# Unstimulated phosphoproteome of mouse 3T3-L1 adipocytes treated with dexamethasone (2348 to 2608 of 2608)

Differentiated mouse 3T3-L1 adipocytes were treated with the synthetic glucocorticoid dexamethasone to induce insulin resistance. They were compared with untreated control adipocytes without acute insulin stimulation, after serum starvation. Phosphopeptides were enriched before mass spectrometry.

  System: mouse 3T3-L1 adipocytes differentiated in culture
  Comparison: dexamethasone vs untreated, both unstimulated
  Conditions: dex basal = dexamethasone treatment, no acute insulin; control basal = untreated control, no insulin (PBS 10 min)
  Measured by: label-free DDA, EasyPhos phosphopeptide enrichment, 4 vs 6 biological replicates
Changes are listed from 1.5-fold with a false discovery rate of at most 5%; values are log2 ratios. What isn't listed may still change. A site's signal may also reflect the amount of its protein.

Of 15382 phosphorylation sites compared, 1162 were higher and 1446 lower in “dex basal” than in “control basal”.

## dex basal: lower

| gene | site | accession | protein name | log2 fold change | same direction in |
| --- | --- | --- | --- | --- | --- |
| Dmrta2 | S204 | A2A9A2 | Doublesex- and mab-3-related transcription factor A2 | -0.8 | 2/2 |
| Arhgef2 | S955 | Q60875 | Rho guanine nucleotide exchange factor 2 | -0.8 | 4/4 |
| Sel1l | S71 | Q9Z2G6 | Protein sel-1 homolog 1 | -0.8 | 4/4 |
| Kdm4b | S510 | Q91VY5 | Lysine-specific demethylase 4B | -0.8 | 4/4 |
| Eif4ebp1 | Y33 | Q60876 | Eukaryotic translation initiation factor 4E-binding protein 1 | -0.8 | 4/4 |
| Arhgap24 | S414 | Q8C4V1 | Rho GTPase-activating protein 24 | -0.8 | 4/4 |
| Itsn1 | S335 | Q9Z0R4 | Intersectin-1 | -0.8 | 4/4 |
| Dclk1 | S330 | Q9JLM8 | Serine/threonine-protein kinase DCLK1 | -0.8 | 4/4 |
| Hectd4 | T2503 | E9Q2E4 | HECT domain E3 ubiquitin protein ligase 4 | -0.8 | 4/4 |
| Add1 | S586 | Q9QYC0 | Alpha-adducin | -0.8 | 4/4 |
| Zdhhc5 | S296 | Q8VDZ4 | Palmitoyltransferase ZDHHC5 | -0.8 | 4/4 |
| Cdc42bpb | S1675 | Q7TT50 | Serine/threonine-protein kinase MRCK beta | -0.8 | 4/4 |
| Map4 | S1046 | P27546 | Microtubule-associated protein 4 | -0.8 | 4/4 |
| Rragc | Y5 | Q99K70 | Ras-related GTP-binding protein C | -0.8 | 4/4 |
| Mink1 | S729 | Q9JM52 | Misshapen-like kinase 1 | -0.8 | 4/4 |
| Fbxw9 | S18 | F8VPX2 | F-box/WD repeat-containing protein 9 | -0.8 | 4/4 |
| Ptdss1 | S442 | Q99LH2 | Phosphatidylserine synthase 1 | -0.8 | 4/4 |
| Pi4kb | S428 | Q8BKC8 | Phosphatidylinositol 4-kinase beta | -0.8 | 4/4 |
| Clasp1 | S1220 | Q80TV8 | CLIP-associating protein 1 | -0.8 | 4/4 |
| Neo1 | S1330 | P97798 | Neogenin | -0.8 | 4/4 |
| Med13 | S893 | Q5SWW4 | Mediator of RNA polymerase II transcription subunit 13 | -0.8 | 3/3 |
| Vcpip1 | S997 | Q8CDG3 | Deubiquitinating protein VCPIP1 | -0.8 | 4/4 |
| Sipa1l1 | S1528 | Q8C0T5 | Signal-induced proliferation-associated 1-like protein 1 | -0.8 | 4/4 |
| Alkbh1 | S378 | P0CB42 | Nucleic acid dioxygenase ALKBH1 | -0.8 | 3/3 |
| Rrbp1 | S187 | Q99PL5 | Ribosome-binding protein 1 | -0.8 | 4/4 |
| Rpap3 | S429 | Q9D706 | RNA polymerase II-associated protein 3 | -0.8 | 4/4 |
| Smarca4 | S1419 | Q3TKT4 | SWI/SNF-related matrix-associated actin-dependent regulator of chromatin subfamily A member 4 | -0.8 | 4/4 |
| Eno1 | S176 | P17182 | Alpha-enolase | -0.8 | 4/4 |
| Irf2bp2 | S443 | E9Q1P8 | Interferon regulatory factor 2-binding protein 2 | -0.8 | 4/4 |
| Tob1 | T204 | Q61471 | Protein Tob1 | -0.8 | 4/4 |
| Bltp3a | S1095 | B2KF50 | Bridge-like lipid transfer protein family member 3A | -0.8 | 4/4 |
| Ogfrl1 | S65 | Q8VE52 | Opioid growth factor receptor-like protein 1 | -0.8 | 3/3 |
| Abhd15 | S425 | Q5F2F2 | Protein ABHD15 | -0.8 | 4/4 |
| Slc5a6 | S585 | Q5U4D8 | Sodium-dependent multivitamin transporter | -0.8 | 4/4 |
| Lrch3 | S625 | Q8BVU0 | DISP complex protein LRCH3 | -0.8 | 4/4 |
| Pds5b | S1166 | Q4VA53 | Sister chromatid cohesion protein PDS5 homolog B | -0.8 | 4/4 |
| Hdlbp | S944 | Q8VDJ3 | Vigilin | -0.8 | 3/3 |
| Scap | S850 | Q6GQT6 | Sterol regulatory element-binding protein cleavage-activating protein | -0.8 | 4/4 |
| Myo18a | S1966 and/or S1970 | Q9JMH9 | Unconventional myosin-XVIIIa | -0.8 | 4/4 |
| Dmtn | S159 | Q9WV69 | Dematin | -0.8 | 4/4 |
| Taok1 | S965 | Q5F2E8 | Serine/threonine-protein kinase TAO1 | -0.8 | 4/4 |
| Taldo1 | S205 | Q93092 | Transaldolase | -0.8 | 4/4 |
| Dclk1 | S332 | Q9JLM8 | Serine/threonine-protein kinase DCLK1 | -0.8 | 4/4 |
| Lpl | T180 | P11152 | Lipoprotein lipase | -0.8 | 3/3 |
| Ptk2 | S910 | P34152 | Focal adhesion kinase 1 | -0.8 | 4/4 |
| Msh6 | S63 | P54276 | DNA mismatch repair protein Msh6 | -0.8 | 4/4 |
| Rai14 | S914 | Q9EP71 | Ankycorbin | -0.8 | 4/4 |
| Mid1ip1 | T67 | Q9CQ20 | Mid1-interacting protein 1 | -0.8 | 4/4 |
| Ppfibp1 | S538 | Q8C8U0 | Liprin-beta-1 | -0.8 | 4/4 |
| Sipa1l1 | S1384 | Q8C0T5 | Signal-induced proliferation-associated 1-like protein 1 | -0.8 | 4/4 |
| Abl2 | S621 | Q4JIM5 | Tyrosine-protein kinase ABL2 | -0.7 | 4/4 |
| Sipa1l2 | S1406 | Q80TE4 | Signal-induced proliferation-associated 1-like protein 2 | -0.7 | 4/4 |
| Trpm7 | S1300 | Q923J1 | Transient receptor potential cation channel subfamily M member 7 | -0.7 | 4/4 |
| Apc | S2469 | Q61315 | Adenomatous polyposis coli protein | -0.7 | 4/4 |
| Trip12 | S312 | G5E870 | E3 ubiquitin-protein ligase TRIP12 | -0.7 | 4/4 |
| Tex2 | S791 | Q6ZPJ0 | Testis-expressed protein 2 | -0.7 | 4/4 |
| Akt1 | S129 | P31750 | RAC-alpha serine/threonine-protein kinase | -0.7 | 3/3 |
| Fam8a1 | S45 | Q3URQ4 | Family with sequence similarity 8, member A1 | -0.7 | 4/4 |
| Ccnl1 | S348 | Q52KE7 | Cyclin-L1 | -0.7 | 4/4 |
| Fscn1 | S39 | Q61553 | Fascin | -0.7 | 4/4 |
| Plekha5 | Y1031 | E9Q6H8 | Pleckstrin homology domain containing, family A member 5 | -0.7 | 4/4 |
| Mcm2 | S27 | P97310 | DNA replication licensing factor MCM2 | -0.7 | 4/4 |
| Snx9 | S175 | Q91VH2 | Sorting nexin-9 | -0.7 | 4/4 |
| Map1a | S991 | Q9QYR6 | Microtubule-associated protein 1A | -0.7 | 4/4 |
| Slc4a4 | S257 | O88343 | Electrogenic sodium bicarbonate cotransporter 1 | -0.7 | 4/4 |
| Tgoln1 | S210 | Q62313 | Trans-Golgi network integral membrane protein 1 | -0.7 | 4/4 |
| Epb41l1 | S665 | Q9Z2H5 | Band 4.1-like protein 1 | -0.7 | 4/4 |
| Arfgap3 | S331 | Q9D8S3 | ADP-ribosylation factor GTPase-activating protein 3 | -0.7 | 4/4 |
| Wnk1 | S172 | P83741 | Serine/threonine-protein kinase WNK1 | -0.7 | 4/4 |
| Trip12 | S1020 | G5E870 | E3 ubiquitin-protein ligase TRIP12 | -0.7 | 4/4 |
| Myo9b | S1175 | Q9QY06 | Unconventional myosin-IXb | -0.7 | 4/4 |
| Brd1 | S1052 and/or S1055 | G5E8P1 | Bromodomain-containing protein 1 | -0.7 | 4/4 |
| C2cd5 | S260 | Q7TPS5 | C2 domain-containing protein 5 | -0.7 | 4/4 |
| Srrm2 | S384 and/or S385 | Q8BTI8 | Serine/arginine repetitive matrix protein 2 | -0.7 | 4/4 |
| Eppk1 | S2606 | Q8R0W0 | Epiplakin | -0.7 | 4/4 |
| Glcci1 | S293 | Q8K3I9 | Glucocorticoid-induced transcript 1 protein | -0.7 | 4/4 |
| Stxbp3 | S588 | Q60770 | Syntaxin-binding protein 3 | -0.7 | 4/4 |
| Cdc42bpa | S1706 | Q3UU96 | Serine/threonine-protein kinase MRCK alpha | -0.7 | 3/3 |
| Htt | S398 and/or S411 | P42859 | Huntingtin | -0.7 | 4/4 |
| Lyst | S1503 and/or S1504 | P97412 | Lysosomal-trafficking regulator | -0.7 | 4/4 |
| Zyx | S336 | Q62523 | Zyxin | -0.7 | 4/4 |
| Eef2k | S469 | O08796 | Eukaryotic elongation factor 2 kinase | -0.7 | 4/4 |
| Vcpip1 | S993 | Q8CDG3 | Deubiquitinating protein VCPIP1 | -0.7 | 3/3 |
| Epb41l1 | S578 | Q9Z2H5 | Band 4.1-like protein 1 | -0.7 | 4/4 |
| Ralgapb | T379 | Q8BQZ4 | Ral GTPase-activating protein subunit beta | -0.7 | 4/4 |
| Map2k2 | S295 | Q63932 | Dual specificity mitogen-activated protein kinase kinase 2 | -0.7 | 4/4 |
| Ptpn14 | S594 | Q62130 | Tyrosine-protein phosphatase non-receptor type 14 | -0.7 | 4/4 |
| Ptpn14 | S593 | Q62130 | Tyrosine-protein phosphatase non-receptor type 14 | -0.7 | 4/4 |
| Rpl13 | T107 | P47963 | Large ribosomal subunit protein eL13 | -0.7 | 3/3 |
| Bltp3a | S1098 | B2KF50 | Bridge-like lipid transfer protein family member 3A | -0.7 | 4/4 |
| Add1 | T610 | Q9QYC0 | Alpha-adducin | -0.7 | 4/4 |
| Stom | S161 | P54116 | Stomatin | -0.7 | 4/4 |
| Plcd3 | S492 | Q8K2J0 | 1-phosphatidylinositol 4,5-bisphosphate phosphodiesterase delta-3 | -0.7 | 4/4 |
| Bltp3a | S929 | B2KF50 | Bridge-like lipid transfer protein family member 3A | -0.7 | 4/4 |
| Tasor | S921 | Q69ZR9 | Protein TASOR | -0.7 | 4/4 |
| Rrbp1 | S1472 | Q99PL5 | Ribosome-binding protein 1 | -0.7 | 4/4 |
| Ccdc88a | S1704 | Q5SNZ0 | Girdin | -0.7 | 4/4 |
| Scfd1 | S300 | Q8BRF7 | Sec1 family domain-containing protein 1 | -0.7 | 4/4 |
| Exoc1 | S470 | Q8R3S6 | Exocyst complex component 1 | -0.7 | 4/4 |
| Pds5b | S1162 | Q4VA53 | Sister chromatid cohesion protein PDS5 homolog B | -0.7 | 4/4 |
| Epb41l2 | S46 | O70318 | Band 4.1-like protein 2 | -0.7 | 4/4 |
| Ccnyl1 | S352 | D3YUJ3 | Cyclin-Y-like protein 1 | -0.7 | 4/4 |
| Usp20 | S369 | Q8C6M1 | Ubiquitin carboxyl-terminal hydrolase 20 | -0.7 | 4/4 |
| Rtn4 | S165 | Q99P72 | Reticulon-4 | -0.7 | 4/4 |
| Arhgap12 | Y241 | Q8C0D4 | Rho GTPase-activating protein 12 | -0.7 | 4/4 |
| Fkbp15 | S1091 and/or T1093 | Q6P9Q6 | FK506-binding protein 15 | -0.7 | 4/4 |
| Znf652 | S100 and/or T103 | Q5DU09 | Zinc finger protein 652 | -0.7 | 4/4 |
| Itsn1 | S897 | Q9Z0R4 | Intersectin-1 | -0.7 | 4/4 |
| Apc | S2533 and/or S2535 | Q61315 | Adenomatous polyposis coli protein | -0.7 | 3/3 |
| Pdzd8 | S515 | B9EJ80 | PDZ domain-containing protein 8 | -0.7 | 4/4 |
| Dlg5 | S1263 | E9Q9R9 | Disks large homolog 5 | -0.7 | 4/4 |
| Add1 | T358 | Q9QYC0 | Alpha-adducin | -0.7 | 4/4 |
| Ptpn12 | S734 | P35831 | Tyrosine-protein phosphatase non-receptor type 12 | -0.7 | 4/4 |
| Inpp5f | S1103 | Q8CDA1 | Phosphatidylinositide phosphatase SAC2 | -0.7 | 4/4 |
| Myo18a | S2039 | Q9JMH9 | Unconventional myosin-XVIIIa | -0.7 | 4/4 |
| Mtmr1 | S657 | Q9Z2C4 | Phosphatidylinositol-3-phosphate phosphatase MTMR1 | -0.7 | 4/4 |
| Hsp90ab1 | T446 | P11499 | Heat shock protein HSP 90-beta | -0.7 | 4/4 |
| Epb41l2 | S116 | O70318 | Band 4.1-like protein 2 | -0.7 | 4/4 |
| Eif4ebp1 | T45 | Q60876 | Eukaryotic translation initiation factor 4E-binding protein 1 | -0.7 | 4/4 |
| Casp8 | S188 | O89110 | Caspase-8 | -0.7 | 4/4 |
| Bptf | S585 | A2A654 | Bromodomain PHD finger transcription factor | -0.7 | 4/4 |
| Mprip | S292 | P97434 | Myosin phosphatase Rho-interacting protein | -0.7 | 4/4 |
| Ppp2r5b | S46 | Q6PD28 | Serine/threonine-protein phosphatase 2A 56 kDa regulatory subunit beta isoform | -0.7 | 4/4 |
| Trps1 | S1041 | Q925H1 | Zinc finger transcription factor Trps1 | -0.7 | 4/4 |
| Mindy2 | S4 | Q6PDI6 | Ubiquitin carboxyl-terminal hydrolase MINDY-2 | -0.7 | 4/4 |
| Trip12 | S310 | G5E870 | E3 ubiquitin-protein ligase TRIP12 | -0.7 | 4/4 |
| Usp24 | S2044 | B1AY13 | Ubiquitin carboxyl-terminal hydrolase 24 | -0.7 | 4/4 |
| Med12 | S699 | A2AGH6 | Mediator of RNA polymerase II transcription subunit 12 | -0.7 | 4/4 |
| Rb1cc1 | T238 | Q9ESK9 | RB1-inducible coiled-coil protein 1 | -0.7 | 3/3 |
| Rabgef1 | S124 | Q9JM13 | Rab5 GDP/GTP exchange factor | -0.7 | 4/4 |
| Srpk1 | S450 | O70551 | SRSF protein kinase 1 | -0.7 | 4/4 |
| Wnk1 | S2022 | P83741 | Serine/threonine-protein kinase WNK1 | -0.7 | 4/4 |
| Vcl | S434 | Q64727 | Vinculin | -0.7 | 4/4 |
| Sh3glb2 | S400 | Q8R3V5 | Endophilin-B2 | -0.7 | 4/4 |
| Prkd3 | S391 | Q8K1Y2 | Serine/threonine-protein kinase D3 | -0.7 | 4/4 |
| Rbm12b2/Rbm12b1 | S277 | Q66JV4 | RNA-binding protein 12B-B | -0.7 | 4/4 |
| Snx18 | S193 | Q91ZR2 | Sorting nexin-18 | -0.7 | 4/4 |
| Rbm12b2/Rbm12b1 | S279 | Q66JV4 | RNA-binding protein 12B-B | -0.7 | 4/4 |
| Dock7 | S864 | Q8R1A4 | Dedicator of cytokinesis protein 7 | -0.7 | 4/4 |
| Plec | S728 | Q9QXS1 | Plectin | -0.7 | 4/4 |
| Appl1 | S401 | Q8K3H0 | DCC-interacting protein 13-alpha | -0.7 | 4/4 |
| Clec16a | S406 | Q80U30 | Protein CLEC16A | -0.7 | 4/4 |
| Macf1 | S3889 | Q9QXZ0 | Microtubule-actin cross-linking factor 1, isoforms 1/2/3/4 | -0.7 | 4/4 |
| Eif4g1 | S1081 | Q6NZJ6 | Eukaryotic translation initiation factor 4 gamma 1 | -0.7 | 4/4 |
| Specc1 | S847 | Q5SXY1 | Cytospin-B | -0.7 | 4/4 |
| Eif4g1 | S1231 | Q6NZJ6 | Eukaryotic translation initiation factor 4 gamma 1 | -0.7 | 4/4 |
| Retreg3 | S320 | Q9CQV4 | Reticulophagy regulator 3 | -0.7 | 4/4 |
| Calu | S60 | O35887 | Calumenin | -0.7 | 4/4 |
| Palm | S345 | Q9Z0P4 | Paralemmin-1 | -0.7 | 4/4 |
| Fam171a1 | S544 | A2ATK9 | Family with sequence similarity 171, member A1 | -0.7 | 4/4 |
| Mapk14 | Y182 | P47811 | Mitogen-activated protein kinase 14 | -0.7 | 4/4 |
| Tjp2 | S263 and/or S265 and/or S267 | Q9Z0U1 | Tight junction protein 2 | -0.7 | 4/4 |
| Usp20 | S374 | Q8C6M1 | Ubiquitin carboxyl-terminal hydrolase 20 | -0.7 | 4/4 |
| Ddah1 | S33 | Q9CWS0 | N(G),N(G)-dimethylarginine dimethylaminohydrolase 1 | -0.7 | 4/4 |
| Plin3 | T220 | Q9DBG5 | Perilipin-3 | -0.7 | 4/4 |
| Gbf1 | S1318 | Q6DFZ1 | Golgi-specific brefeldin A-resistance guanine nucleotide exchange factor 1 | -0.7 | 4/4 |
| Farp1 | S874 | F8VPU2 | FERM, ARHGEF and pleckstrin domain-containing protein 1 | -0.7 | 4/4 |
| Vcl | Y822 | Q64727 | Vinculin | -0.7 | 4/4 |
| Akap13 | S2692 | E9Q394 | A-kinase anchor protein 13 | -0.7 | 4/4 |
| Kif13b | S1390 | A0A286YCV9 | Kinesin family member 13B | -0.7 | 4/4 |
| Ttc7b | S678 | E9Q6P5 | Tetratricopeptide repeat protein 7B | -0.7 | 4/4 |
| Sun2 | S83 | Q8BJS4 | SUN domain-containing protein 2 | -0.7 | 3/3 |
| Zhx1 | S639 | P70121 | Zinc fingers and homeoboxes protein 1 | -0.7 | 4/4 |
| Agap3 | S573 | Q8VHH5 | Arf-GAP with GTPase, ANK repeat and PH domain-containing protein 3 | -0.7 | 4/4 |
| Mon1a | S31 | Q6PDG8 | Vacuolar fusion protein MON1 homolog A | -0.7 | 4/4 |
| Heatr6 | S23 | Q6P1G0 | HEAT repeat-containing protein 6 | -0.7 | 4/4 |
| Srpk1 | S51 | O70551 | SRSF protein kinase 1 | -0.7 | 4/4 |
| Mapk3 | Y205 | Q63844 | Mitogen-activated protein kinase 3 | -0.7 | 4/4 |
| Edc4 | S727 | Q3UJB9 | Enhancer of mRNA-decapping protein 4 | -0.7 | 4/4 |
| Iqsec1 | S415 | Q8R0S2 | IQ motif and SEC7 domain-containing protein 1 | -0.7 | 4/4 |
| Rai14 | S318 | Q9EP71 | Ankycorbin | -0.7 | 4/4 |
| Spag9 | T217 | Q58A65 | C-Jun-amino-terminal kinase-interacting protein 4 | -0.7 | 4/4 |
| Zeb2 | S1203 | Q9R0G7 | Zinc finger E-box-binding homeobox 2 | -0.7 | 4/4 |
| Clasp1 | S1193 | Q80TV8 | CLIP-associating protein 1 | -0.7 | 4/4 |
| Clasp1 | S600 | Q80TV8 | CLIP-associating protein 1 | -0.7 | 4/4 |
| Scamp3 | S78 | O35609 | Secretory carrier-associated membrane protein 3 | -0.7 | 4/4 |
| Ccz1 | S264 | Q8C1Y8 | Vacuolar fusion protein CCZ1 homolog | -0.7 | 4/4 |
| Sh3kbp1 | S631 | Q8R550 | SH3 domain-containing kinase-binding protein 1 | -0.7 | 4/4 |
| Map1a | S981 | Q9QYR6 | Microtubule-associated protein 1A | -0.7 | 4/4 |
| Retreg3 | S313 | Q9CQV4 | Reticulophagy regulator 3 | -0.7 | 4/4 |
| Sipa1l1 | S1181 | Q8C0T5 | Signal-induced proliferation-associated 1-like protein 1 | -0.7 | 4/4 |
| Mtx3 | S284 | D3YTP3 | Metaxin | -0.7 | 4/4 |
| MGI:2444899 | S304 | Q3UE31 | Uncharacterized protein KIAA0930 homolog | -0.7 | 4/4 |
| Mindy2 | S21 | Q6PDI6 | Ubiquitin carboxyl-terminal hydrolase MINDY-2 | -0.7 | 4/4 |
| Mon2 | S534 | Q80TL7 | Protein MON2 homolog | -0.7 | 4/4 |
| Slc38a10 | S887 | Q5I012 | Solute carrier family 38 member 10 | -0.7 | 4/4 |
| Pgrmc2 | S202 | Q80UU9 | Membrane-associated progesterone receptor component 2 | -0.7 | 4/4 |
| Gng12 | S26 | Q9DAS9 | Guanine nucleotide-binding protein G(I)/G(S)/G(O) subunit gamma-12 | -0.7 | 4/4 |
| Pdzd2 | S1867 | E9Q1M1 | PDZ domain-containing protein 2 | -0.7 | 4/4 |
| Gypc | S89 | Q78HU7 | Glycophorin-C | -0.7 | 4/4 |
| Epb41l2 | S666 | O70318 | Band 4.1-like protein 2 | -0.7 | 4/4 |
| Tns2 | Y483 | Q8CGB6 | Tensin-2 | -0.7 | 4/4 |
| Ksr1 | S297 | Q61097 | Kinase suppressor of Ras 1 | -0.7 | 4/4 |
| Ralgapb | S359 | Q8BQZ4 | Ral GTPase-activating protein subunit beta | -0.7 | 4/4 |
| Ralgapa2 | S765 | A3KGS3 | Ral GTPase-activating protein subunit alpha-2 | -0.7 | 4/4 |
| Ncor2 | S1016 | Q9WU42 | Nuclear receptor corepressor 2 | -0.7 | 4/4 |
| Fbxw8 | S86 | Q8BIA4 | F-box/WD repeat-containing protein 8 | -0.7 | 4/4 |
| Hgsnat | S238 | Q3UDW8 | Heparan-alpha-glucosaminide N-acetyltransferase | -0.7 | 3/3 |
| Tmem45b | S273 | Q8VCZ2 | Transmembrane protein 45B | -0.7 | 4/4 |
| Sh3pxd2b | S500 | A2AAY5 | SH3 and PX domain-containing protein 2B | -0.7 | 3/3 |
| Larp7 | S334 and/or T335 | Q05CL8 | La-related protein 7 | -0.6 | 4/4 |
| Ampd2 | S87 | Q9DBT5 | AMP deaminase 2 | -0.6 | 4/4 |
| Carhsp1 | S42 | Q9CR86 | Calcium-regulated heat stable protein 1 | -0.6 | 4/4 |
| Sidt2 | S389 | Q8CIF6 | SID1 transmembrane family member 2 | -0.6 | 4/4 |
| Rps6kc1 | S280 | Q8BLK9 | Ribosomal protein S6 kinase delta-1 | -0.6 | 4/4 |
| Apc | S985 | Q61315 | Adenomatous polyposis coli protein | -0.6 | 3/3 |
| Trmt1 | S121 | Q3TX08 | tRNA (guanine(26)-N(2))-dimethyltransferase | -0.6 | 4/4 |
| Fxr2 | S604 | Q9WVR4 | RNA-binding protein FXR2 | -0.6 | 4/4 |
| Fxr2 | S602 | Q9WVR4 | RNA-binding protein FXR2 | -0.6 | 4/4 |
| Nmt1 | S47 | O70310 | Glycylpeptide N-tetradecanoyltransferase 1 | -0.6 | 4/4 |
| Sh3bp1 | S535 | P55194 | SH3 domain-binding protein 1 | -0.6 | 4/4 |
| Sptbn1 | S2102 | Q62261 | Spectrin beta chain, non-erythrocytic 1 | -0.6 | 4/4 |
| Rabgap1 | S42 | A2AWA9 | Rab GTPase-activating protein 1 | -0.6 | 4/4 |
| Ptpn21 | S637 | Q62136 | Tyrosine-protein phosphatase non-receptor type 21 | -0.6 | 4/4 |
| Rfc2 | S19 | Q9WUK4 | Replication factor C subunit 2 | -0.6 | 4/4 |
| Ttc7b | S677 | E9Q6P5 | Tetratricopeptide repeat protein 7B | -0.6 | 4/4 |
| Yap1 | T104 | P46938 | Transcriptional coactivator YAP1 | -0.6 | 4/4 |
| Afap1l2 | S344 | Q5DTU0 | Actin filament-associated protein 1-like 2 | -0.6 | 3/3 |
| Nipbl | T2661 and/or S2666 | Q6KCD5 | Nipped-B-like protein | -0.6 | 4/4 |
| Stim2 | S523 | P83093 | Stromal interaction molecule 2 | -0.6 | 4/4 |
| Ttll12 | S11 | Q3UDE2 | Tubulin--tyrosine ligase-like protein 12 | -0.6 | 4/4 |
| Arhgdia | S47 | Q99PT1 | Rho GDP-dissociation inhibitor 1 | -0.6 | 4/4 |
| Ptpn12 | S673 | P35831 | Tyrosine-protein phosphatase non-receptor type 12 | -0.6 | 4/4 |
| Map1s | S660 | Q8C052 | Microtubule-associated protein 1S | -0.6 | 4/4 |
| Src | S17 | P05480 | Proto-oncogene tyrosine-protein kinase Src | -0.6 | 4/4 |
| Ccar2 | S612 | Q8VDP4 | Cell cycle and apoptosis regulator protein 2 | -0.6 | 4/4 |
| Cdk7 | T170 | Q03147 | Cyclin-dependent kinase 7 | -0.6 | 4/4 |
| Tns1 | S1346 | E9Q0S6 | Tensin-1 | -0.6 | 4/4 |
| Tns1 | T1343 | E9Q0S6 | Tensin-1 | -0.6 | 4/4 |
| Ccnk | S9 | O88874 | Cyclin-K | -0.6 | 4/4 |
| Tomm34 | S186 | Q9CYG7 | Mitochondrial import receptor subunit TOM34 | -0.6 | 4/4 |
| Cnot3 | S299 | Q8K0V4 | CCR4-NOT transcription complex subunit 3 | -0.6 | 4/4 |
| Arfgef1 | S1566 | G3X9K3 | Brefeldin A-inhibited guanine nucleotide-exchange protein 1 | -0.6 | 4/4 |
| Wnk1 | S2007 | P83741 | Serine/threonine-protein kinase WNK1 | -0.6 | 4/4 |
| Mon1a | S56 | Q6PDG8 | Vacuolar fusion protein MON1 homolog A | -0.6 | 4/4 |
| Fcho2 | S312 | Q3UQN2 | F-BAR domain only protein 2 | -0.6 | 4/4 |
| Tns1 | S836 | E9Q0S6 | Tensin-1 | -0.6 | 4/4 |
| Dync1li2 | S194 | Q6PDL0 | Cytoplasmic dynein 1 light intermediate chain 2 | -0.6 | 4/4 |
| Arfgef2 | S227 | A2A5R2 | Brefeldin A-inhibited guanine nucleotide-exchange protein 2 | -0.6 | 4/4 |
| Elac2 | S797 | Q80Y81 | Zinc phosphodiesterase ELAC protein 2 | -0.6 | 4/4 |
| Atp11c | S1105 | Q9QZW0 | Phospholipid-transporting ATPase 11C | -0.6 | 4/4 |
| Gramd1b | S550 | Q80TI0 | Protein Aster-B | -0.6 | 4/4 |
| Klf16 | T51 | P58334 | Krueppel-like factor 16 | -0.6 | 4/4 |
| Strn3 | S257 | Q9ERG2 | Striatin-3 | -0.6 | 4/4 |
| Atp2b4 | S329 | Q6Q477 | Plasma membrane calcium-transporting ATPase 4 | -0.6 | 4/4 |
| Ddx20 | S569 | Q9JJY4 | Probable ATP-dependent RNA helicase DDX20 | -0.6 | 4/4 |
| Prkag2 | S196 | Q91WG5 | 5'-AMP-activated protein kinase subunit gamma-2 | -0.6 | 4/4 |
| Ikbkb | S672 | O88351 | Inhibitor of nuclear factor kappa-B kinase subunit beta | -0.6 | 3/3 |
| Myo18a | S1994 and/or S1998 | Q9JMH9 | Unconventional myosin-XVIIIa | -0.6 | 4/4 |
| Ctnnd1 | T310 | P30999 | Catenin delta-1 | -0.6 | 4/4 |
| Rfc1 | S365 | P35601 | Replication factor C subunit 1 | -0.6 | 4/4 |
| Srcap | S579 | A0A087WQ44 | Snf2-related CREBBP activator protein | -0.6 | 4/4 |
| Vps13c | T1397 | Q8BX70 | Intermembrane lipid transfer protein VPS13C | -0.6 | 3/3 |
| Arhgef2 | S885 | Q60875 | Rho guanine nucleotide exchange factor 2 | -0.6 | 4/4 |
| Eepd1 | S173 | Q3TGW2 | Endonuclease/exonuclease/phosphatase family domain-containing protein 1 | -0.6 | 4/4 |
| Gstm1 | S67 | P10649 | Glutathione S-transferase Mu 1 | -0.6 | 4/4 |
| Cul4b | S200 | A2A432 | Cullin-4B | -0.6 | 3/3 |
| Vcl | S290 | Q64727 | Vinculin | -0.6 | 4/4 |
| Mybbp1a | S1323 | Q7TPV4 | Myb-binding protein 1A | -0.6 | 4/4 |
| Lamtor1 | T28 | Q9CQ22 | Ragulator complex protein LAMTOR1 | -0.6 | 3/3 |
| Asns | S218 | Q61024 | Asparagine synthetase [glutamine-hydrolyzing] | -0.6 | 4/4 |